# Central carbon and energy metabolites in human small airway epithelial cells 15 hours after hMPV infection

Primary human small airway epithelial cells were placed in basal medium without growth factors and then infected with human metapneumovirus (hMPV), a respiratory pneumovirus. Cells 15 hours after infection are compared with cells harvested at the time of infection. A targeted HILIC LC-MS panel of glycolytic, pentose phosphate and TCA-cycle intermediates, adenine nucleotides and redox cofactors was measured.

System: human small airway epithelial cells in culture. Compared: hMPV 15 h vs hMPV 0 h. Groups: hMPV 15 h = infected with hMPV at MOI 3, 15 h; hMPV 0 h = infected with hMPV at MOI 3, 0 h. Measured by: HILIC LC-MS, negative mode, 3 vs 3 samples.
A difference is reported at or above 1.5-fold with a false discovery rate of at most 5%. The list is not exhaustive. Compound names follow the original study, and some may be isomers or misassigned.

Of 19 compounds compared, none was higher and 1 lower in “hMPV 15 h” than in “hMPV 0 h”.

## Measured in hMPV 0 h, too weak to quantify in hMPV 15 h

| Molecule | Replicates detected |
| --- | --- |
| Phosphoenolpyruvic acid | 3/3 |

Phosphoenolpyruvate was not detected at 15 hours, while it was measured at the time of infection. There are no uninfected cultures harvested at the same time, so the comparison combines infection with time spent in growth-factor-free medium.